Positive-mode metabolites in human blood plasma from euploid children and adults

Plasma from people without Down syndrome, aged from infancy to old age, was extracted with cold methanol, acetonitrile and water and analysed by reversed-phase liquid chromatography with high-resolution mass spectrometry in positive ion mode. These samples were the euploid controls in a study of how trisomy 21 changes circulating metabolism. Positive mode favours molecules that readily carry a positive charge, such as acylcarnitines.

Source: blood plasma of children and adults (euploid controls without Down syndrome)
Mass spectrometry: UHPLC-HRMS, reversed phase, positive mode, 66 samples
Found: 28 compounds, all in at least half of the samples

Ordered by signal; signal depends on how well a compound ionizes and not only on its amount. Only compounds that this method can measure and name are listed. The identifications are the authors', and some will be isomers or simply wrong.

compound,found in
CAR 2:0,66/66
CAR 3:0,66/66
CAR 4:0;OH,66/66
CAR 16:0,66/66
2-Oxoarginine,66/66
CAR 18:0,65/66
CAR 8:1,66/66
CAR 16:1,66/66
Glycodeoxycholic acid,66/66
CAR 8:0,66/66
Glycocholic acid,66/66
CAR 10:0,66/66
CAR 6:0,66/66
CAR 4:0,66/66
CAR 10:1,66/66
CAR 14:0,66/66
N6-Methyllysine,66/66
CAR 5:0,66/66
Arabinose 1-phosphate,66/66
Indole-3-acetic acid,66/66
CAR 5:1,66/66
S1P,66/66
Taurocholic acid,66/66
Homocysteine,66/66
gamma-Glutamylcysteine,66/66
CAR 12:1,66/66
Homocitrulline,66/66
Taurochenodeoxycholic acid,66/66

Acylcarnitines account for most of the signal, led by acetylcarnitine and propionylcarnitine, with long-chain forms such as palmitoylcarnitine and stearoylcarnitine further down. These are the forms in which fatty acids and branched-chain amino acid products move between tissues and mitochondria. Glycine- and taurine-conjugated bile acids such as glycodeoxycholate and glycocholate are also detected, as expected in circulating blood.